== USP7 – Ubiquitin carboxyl-terminal hydrolase 7, Equus caballus ==

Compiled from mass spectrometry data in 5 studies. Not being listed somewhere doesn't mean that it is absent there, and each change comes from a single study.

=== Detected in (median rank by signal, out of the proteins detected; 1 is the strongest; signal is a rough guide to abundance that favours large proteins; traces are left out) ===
articular cartilage  no. 1100 of 3000 (1 study)
right atrium  no. 1700 of 4800 (1 study)
right ventricle  no. 1700 of 4600 (1 study)
left ventricle  no. 1700 of 4500 (1 study)
left atrium  no. 1600 of 3500 (2 studies, 1500 to 1700)
superficial digital flexor tendon  no. 2200 of 4600 (1 study)
deep digital flexor tendon  no. 2100 of 3900 (1 study)
common digital extensor tendon  no. 2100 of 3800 (1 study)
myofibroblasts  no. 2000 of 3200 (1 study)